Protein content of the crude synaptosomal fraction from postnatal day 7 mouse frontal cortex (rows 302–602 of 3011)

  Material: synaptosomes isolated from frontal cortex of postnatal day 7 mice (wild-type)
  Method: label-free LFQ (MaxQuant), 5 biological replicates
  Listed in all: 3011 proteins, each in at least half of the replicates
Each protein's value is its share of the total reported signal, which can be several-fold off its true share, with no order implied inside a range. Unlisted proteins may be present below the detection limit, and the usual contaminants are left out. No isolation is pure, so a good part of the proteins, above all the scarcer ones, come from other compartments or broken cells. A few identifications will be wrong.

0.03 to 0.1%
Alanine--tRNA ligase, cytoplasmic (Aars1); 4-aminobutyrate aminotransferase, mitochondrial (Abat); Actin-related protein 2 (Actr2); Beta-adducin (Add2); Alcohol dehydrogenase class-3 (Adh5); Actin filament-associated protein 1 (Afap1); Acylglycerol kinase, mitochondrial (Agk); Adenylate kinase isoenzyme 1 (Ak1); Aldo-keto reductase family 1 member A1 (Akr1a1); Aldo-keto reductase family 1 member B1 (Akr1b1); CD166 antigen (Alcam); Cytosolic 10-formyltetrahydrofolate dehydrogenase (Aldh1l1); Aldehyde dehydrogenase, mitochondrial (Aldh2); Succinate-semialdehyde dehydrogenase, mitochondrial (Aldh5a1); Alpha-1,3/1,6-mannosyltransferase ALG2 (Alg2); Ankyrin-2 (Ank2); AP-1 complex subunit beta-1 (Ap1b1); AP-2 complex subunit alpha-1 (Ap2a1); AP-2 complex subunit alpha-2 (Ap2a2); Actin-related protein 2/3 complex subunit 2 (Arpc2); Actin-related protein 2/3 complex subunit 3 (Arpc3); Outer mitochondrial transmembrane helix translocase (Atad1).
Alpha-tubulin N-acetyltransferase 1 (Atat1); Sodium/potassium-transporting ATPase subunit alpha-2 (Atp1a2); ATP synthase F(1) complex subunit delta, mitochondrial (Atp5f1d); ATP synthase F(0) complex subunit k, mitochondrial (Atp5mk); V-type proton ATPase 116 kDa subunit a 1 (Atp6v0a1); V-type proton ATPase 16 kDa proteolipid subunit c (Atp6v0c); V-type proton ATPase subunit d 1 (Atp6v0d1); V-type proton ATPase subunit D (Atp6v1d); V-type proton ATPase subunit E 1 (Atp6v1e1); V-type proton ATPase subunit G 1 (Atp6v1g1); V-type proton ATPase subunit G 2 (Atp6v1g2); V-type proton ATPase subunit H (Atp6v1h); Myc box-dependent-interacting protein 1 (Bin1); Bleomycin hydrolase (Blmh); Basigin (Bsg); Complement component 1 Q subcomponent-binding protein, mitochondrial (C1qbp); Cell adhesion molecule 2 (Cadm2); Calmodulin-3 (Calm3/Calm2/Calm1); Cullin-associated NEDD8-dissociated protein 1 (Cand1); Caprin-1 (Caprin1); F-actin-capping protein subunit alpha-2 (Capza2); Caspase-3 (Casp3).
Catalase (Cat); Carbonyl reductase [NADPH] 1 (Cbr1); Cell division control protein 42 homolog (Cdc42); Cadherin-13 (Cdh13); Cadherin-2 (Cdh2); Protein CDV3 (Cdv3); Cell cycle exit and neuronal differentiation protein 1 (Cend1); Cofilin-2 (Cfl2); Neural cell adhesion molecule L1-like protein (Chl1); CDGSH iron-sulfur domain-containing protein 1 (Cisd1); Cytoskeleton-associated protein 4 (Ckap4); Cytoskeleton-associated protein 5 (Ckap5); UMP-CMP kinase (Cmpk1); Coronin-1C (Coro1c); Coactosin-like protein (Cotl1); Ketimine reductase mu-crystallin (Crym); Casein kinase II subunit alpha (Csnk2a1); Chondroitin sulfate proteoglycan 5 (Cspg5); Cystatin-B (Cstb); Catenin beta-1 (Ctnnb1); Cathepsin B (Ctsb); Cathepsin D (Ctsd).
Cytochrome b5 type B (Cyb5b); NADH-cytochrome b5 reductase 3 (Cyb5r3); Cytochrome c1, heme protein, mitochondrial (Cyc1); CYFIP-related Rac1 interactor B (Cyrib); Aspartate--tRNA ligase, cytoplasmic (Dars1); Acyl-CoA-binding protein (Dbi); Dynactin subunit 2 (Dctn2); N(G),N(G)-dimethylarginine dimethylaminohydrolase 1 (Ddah1); Putative hydrolase DDAH2 (Ddah2); Dolichyl-diphosphooligosaccharide--protein glycosyltransferase 48 kDa subunit (Ddost); ATP-dependent RNA helicase DDX3X (Ddx3x/D1Pas1); Probable ATP-dependent RNA helicase DDX5 (Ddx5); Dihydrolipoyllysine-residue acetyltransferase component of pyruvate dehydrogenase complex, mitochondrial (Dlat); DnaJ homolog subfamily C member 5 (Dnajc5); Dynamin-1-like protein (Dnm1l); Cytoplasmic dynein 1 light intermediate chain 1 (Dync1li1); Dynein light chain roadblock-type 1 (Dynlrb1); Enoyl-CoA hydratase, mitochondrial (Echs1); Eukaryotic translation initiation factor 2 subunit 1 (Eif2s1); Eukaryotic initiation factor 4A-II (Eif4a2); Eukaryotic translation initiation factor 4B (Eif4b); Eukaryotic translation initiation factor 4H (Eif4h).
Eukaryotic translation initiation factor 5A-1 (Eif5a); Gamma-enolase (Eno2); Erlin-2 (Erlin2); Endoplasmic reticulum resident protein 29 (Erp29); Fatty acid-binding protein, heart (Fabp3); FERM, ARHGEF and pleckstrin domain-containing protein 1 (Farp1); Phenylalanine--tRNA ligase alpha subunit (Farsa); Ubiquitin-like FUBI-ribosomal protein eS30 fusion protein (Fau); Farnesyl pyrophosphate synthase (Fdps); Fumarate hydratase, mitochondrial (Fh); Peptidyl-prolyl cis-trans isomerase FKBP3 (Fkbp3); RNA-binding protein FUS (Fus); FXYD domain-containing ion transport regulator 6 (Fxyd6); Ras GTPase-activating protein-binding protein 2 (G3bp2); Glutamine amidotransferase-like class 1 domain-containing protein 3, mitochondrial (Gatd3); Glutaredoxin-3 (Glrx3); Glutaminase kidney isoform, mitochondrial (Gls); Guanine nucleotide-binding protein subunit alpha-11 (Gna11); Guanine nucleotide-binding protein G(i) subunit alpha-1 (Gnai1); Guanine nucleotide-binding protein G(i) subunit alpha-3 (Gnai3); Aspartate aminotransferase, cytoplasmic (Got1); Glycerol-3-phosphate dehydrogenase 1-like protein (Gpd1l).
G-protein-signaling modulator 1 (Gpsm1); Eukaryotic peptide chain release factor GTP-binding subunit ERF3A (Gspt1); Histone H2B type 1-C/E/G (H2bc4/H2bc9/H2bc7/…); Very-long-chain (3R)-3-hydroxyacyl-CoA dehydratase 3 (Hacd3); Trifunctional enzyme subunit alpha, mitochondrial (Hadha); Hydroxymethylglutaryl-CoA synthase, cytoplasmic (Hmgcs1); Heterogeneous nuclear ribonucleoprotein A1 (Hnrnpa1); Heterogeneous nuclear ribonucleoproteins A2/B1 (Hnrnpa2b1); Heterogeneous nuclear ribonucleoprotein A/B (Hnrnpab); Heterogeneous nuclear ribonucleoprotein D0 (Hnrnpd); Heterogeneous nuclear ribonucleoprotein H (Hnrnph1); 3-hydroxyacyl-CoA dehydrogenase type-2 (Hsd17b10); Peroxisomal multifunctional enzyme type 2 (Hsd17b4); Heat shock 70 kDa protein 4 (Hspa4); Heat shock protein 105 kDa (Hsph1); Isocitrate dehydrogenase (Idh3b); Isocitrate dehydrogenase [NAD] subunit gamma 1, mitochondrial (Idh3g); MICOS complex subunit Mic60 (Immt); Importin-5 (Ipo5); BTB/POZ domain-containing protein KCTD12 (Kctd12); Alpha-ketoglutarate dehydrogenase component 4 (Kgd4); Kinesin heavy chain isoform 5C (Kif5c).
Importin subunit beta-1 (Kpnb1); LIM and SH3 domain protein 1 (Lasp1); Prolow-density lipoprotein receptor-related protein 1 (Lrp1); Leucine-rich repeat-containing protein 59 (Lrrc59); Leucine rich repeat (in FLII) interacting protein 1 (Lrrfip1); Latexin (Lxn); Microtubule-associated protein 1A (Map1a); Microtubule-associated protein 1 light chain 3 beta (Map1lc3b); Dual specificity mitogen-activated protein kinase kinase 4 (Map2k4); Microtubule-associated protein 4 (Map4); Microtubule-associated protein 6 (Map6); Mitogen-activated protein kinase 1 (Mapk1); Microtubule-associated protein RP/EB family member 2 (Mapre2); MARCKS-related protein (Marcksl1); Matrin-3 (Matr3); NADP-dependent malic enzyme (Me1); Glutathione S-transferase 3, mitochondrial (Mgst3); Macrophage migration inhibitory factor (Mif); Mitochondrial carrier homolog 2 (Mtch2); Metaxin-2 (Mtx2); Myosin-10 (Myh10); Unconventional myosin-Va (Myo5a).
Nascent polypeptide-associated complex subunit alpha, muscle-specific form (Naca); Nucleosome assembly protein 1-like 1 (Nap1l1); Nucleosome assembly protein 1-like 4 (Nap1l4); Beta-soluble NSF attachment protein (Napb); Neural cell adhesion molecule 2 (Ncam2); Neurochondrin (Ncdn); Nucleolin (Ncl); Protein NDRG3 (Ndrg3); NADH dehydrogenase [ubiquinone] 1 alpha subcomplex subunit 10, mitochondrial (Ndufa10); NADH dehydrogenase [ubiquinone] 1 alpha subcomplex subunit 11 (Ndufa11); NADH dehydrogenase [ubiquinone] 1 alpha subcomplex subunit 8 (Ndufa8); NADH dehydrogenase [ubiquinone] 1 alpha subcomplex subunit 9, mitochondrial (Ndufa9); NADH dehydrogenase [ubiquinone] 1 beta subcomplex subunit 10 (Ndufb10); NADH dehydrogenase [ubiquinone] 1 beta subcomplex subunit 4 (Ndufb4); NADH-ubiquinone oxidoreductase 75 kDa subunit, mitochondrial (Ndufs1); NADH dehydrogenase [ubiquinone] iron-sulfur protein 2, mitochondrial (Ndufs2); NADH dehydrogenase [ubiquinone] iron-sulfur protein 3, mitochondrial (Ndufs3); NADH dehydrogenase [ubiquinone] iron-sulfur protein 4, mitochondrial (Ndufs4); NADH dehydrogenase [ubiquinone] iron-sulfur protein 5 (Ndufs5); NADH dehydrogenase [ubiquinone] iron-sulfur protein 7, mitochondrial (Ndufs7); NADH dehydrogenase [ubiquinone] flavoprotein 1, mitochondrial (Ndufv1); E3 ubiquitin-protein ligase NEDD4 (Nedd4).
Protein NipSnap homolog 1 (Nipsnap1); Neurolysin, mitochondrial (Nln); Puromycin-sensitive aminopeptidase (Npepps); Nucleophosmin (Npm1); Sterol-4-alpha-carboxylate 3-dehydrogenase, decarboxylating (Nsdhl); NSFL1 cofactor p47 (Nsfl1c); Neurotrimin (Ntm); BDNF/NT-3 growth factors receptor (Ntrk2); Obg-like ATPase 1 (Ola1); Opioid binding protein/cell adhesion molecule-like (Opcml); Ubiquitin thioesterase OTUB1 (Otub1); Protein disulfide-isomerase (P4hb); Platelet-activating factor acetylhydrolase IB subunit alpha2 (Pafah1b2); Platelet-activating factor acetylhydrolase IB subunit alpha1 (Pafah1b3); Paralemmin-1 (Palm); Protein-L-isoaspartate(D-aspartate) O-methyltransferase (Pcmt1); D-3-phosphoglycerate dehydrogenase (Phgdh); 1-phosphatidylinositol 4,5-bisphosphate phosphodiesterase beta-1 (Plcb1); Phospholipid phosphatase-related protein type 4 (Plppr4); Inorganic pyrophosphatase (Ppa1); Peptidyl-prolyl cis-trans isomerase B (Ppib); Serine/threonine-protein phosphatase PP1-beta catalytic subunit (Ppp1cb).
Serine/threonine-protein phosphatase PP1-gamma catalytic subunit (Ppp1cc); Serine/threonine-protein phosphatase 2A catalytic subunit alpha isoform (Ppp2ca); Serine/threonine-protein phosphatase 2B catalytic subunit beta isoform (Ppp3cb); Peroxiredoxin-6 (Prdx6); cAMP-dependent protein kinase catalytic subunit alpha (Prkaca); cAMP-dependent protein kinase catalytic subunit beta (Prkacb); Exopolyphosphatase PRUNE1 (Prune1); Proteasome subunit alpha type-1 (Psma1); Proteasome subunit alpha type-2 (Psma2); Proteasome subunit alpha type-4 (Psma4); Proteasome subunit alpha type-6 (Psma6); Proteasome subunit alpha type-7 (Psma7); Proteasome subunit beta type-1 (Psmb1); Proteasome subunit beta type-3 (Psmb3); Proteasome subunit beta type-5 (Psmb5); Proteasome subunit beta type-6 (Psmb6); 26S proteasome non-ATPase regulatory subunit 2 (Psmd2); 26S proteasome non-ATPase regulatory subunit 4 (Psmd4); Pleiotrophin (Ptn); Receptor-type tyrosine-protein phosphatase zeta (Ptprz1); Transcriptional activator protein Pur-alpha (Pura); Transcriptional regulator protein Pur-beta (Purb).
Glycogen phosphorylase, brain form (Pygb); Ras-related protein Rab-10 (Rab10); Ras-related protein Rab-18 (Rab18); Ras-related protein Rab-1B (Rab1b); Ras-related protein Rab-3B (Rab3b); Ras-related protein Rab-5A (Rab5a); Ras-related protein Rab-5C (Rab5c); Ras-related protein Rab-6B (Rab6b); Ran-specific GTPase-activating protein (Ranbp1); RNA-binding protein 3 (Rbm3); Transforming protein RhoA (Rhoa); Large ribosomal subunit protein uL16 (Rpl10/Rpl10l); Large ribosomal subunit protein eL15 (Rpl15); Large ribosomal subunit protein eL19 (Rpl19); Large ribosomal subunit protein eL24 (Rpl24); Large ribosomal subunit protein uL24 (Rpl26); Large ribosomal subunit protein eL27 (Rpl27); Large ribosomal subunit protein eL36 (Rpl36); Large ribosomal subunit protein eL38 (Rpl38); Large ribosomal subunit protein uL6 (Rpl9); Large ribosomal subunit protein P1 (Rplp1); Dolichyl-diphosphooligosaccharide--protein glycosyltransferase subunit 1 (Rpn1).
Dolichyl-diphosphooligosaccharide--protein glycosyltransferase subunit 2 (Rpn2); Small ribosomal subunit protein eS10 (Rps10); Small ribosomal subunit protein uS8 (Rps15a); Small ribosomal subunit protein eS21 (Rps21); Small ribosomal subunit protein eS24 (Rps24); Small ribosomal subunit protein uS4 (Rps9); Reticulon-1 (Rtn1); Reticulon-3 (Rtn3); Secernin-1 (Scrn1); Succinate dehydrogenase [ubiquinone] iron-sulfur subunit, mitochondrial (Sdhb); Septin-2 (Septin2); Septin-6 (Septin6); Splicing factor, proline- and glutamine-rich (Sfpq); Sideroflexin-1 (Sfxn1); Sideroflexin-3 (Sfxn3); Endophilin-A1 (Sh3gl2); Excitatory amino acid transporter 2 (Slc1a2); Neutral amino acid transporter A (Slc1a4); Mitochondrial 2-oxoglutarate/malate carrier protein (Slc25a11); Mitochondrial glutamate carrier 1 (Slc25a22); Stromal membrane-associated protein 1 (Smap1); Staphylococcal nuclease domain-containing protein 1 (Snd1).
Proto-oncogene tyrosine-protein kinase Src (Src); Serine/arginine-rich splicing factor 3 (Srsf3); Stress-induced-phosphoprotein 1 (Stip1); Syntaxin-7 (Stx7); Succinate--CoA ligase [ADP-forming] subunit beta, mitochondrial (Sucla2); Succinate--CoA ligase [ADP/GDP-forming] subunit alpha, mitochondrial (Suclg1); Heterogeneous nuclear ribonucleoprotein Q (Syncrip); Transgelin-3 (Tagln3); Transaldolase (Taldo1); Very-long-chain enoyl-CoA reductase (Tecr); Serotransferrin (Tf); Transmembrane emp24 domain-containing protein 9 (Tmed9); Tropomodulin-2 (Tmod2); Tenascin (Tnc); Traf2 and NCK-interacting protein kinase (Tnik); Mitochondrial import receptor subunit TOM70 (Tomm70); Tropomyosin 3, gamma (Tpm3); Tubulin polymerization-promoting protein family member 3 (Tppp3); Tripartite motif-containing protein 2 (Trim2); Tubulin alpha-4A chain (Tuba4a); Elongation factor Tu, mitochondrial (Tufm); Thioredoxin-like protein 1 (Txnl1).
Ubiquitin-conjugating enzyme E2 L3 (Ube2l3); Ubiquitin-conjugating enzyme E2 variant 1 (Ube2v1); Ubiquilin-2 (Ubqln2); Ubiquitin-fold modifier 1 (Ufm1); Cytochrome b-c1 complex subunit 7 (Uqcrb); Cytochrome b-c1 complex subunit 8 (Uqcrq); Vesicle-associated membrane protein-associated protein A (Vapa); Vesicle-associated membrane protein-associated protein B (Vapb); Synaptic vesicle membrane protein VAT-1 homolog (Vat1); Vimentin (Vim); Vacuolar protein sorting-associated protein 26B (Vps26b); Vacuolar protein sorting-associated protein 35 (Vps35); Visinin-like protein 1 (Vsnl1); Actin-binding protein WASF1 (Wasf1); Synaptobrevin homolog YKT6 (Ykt6).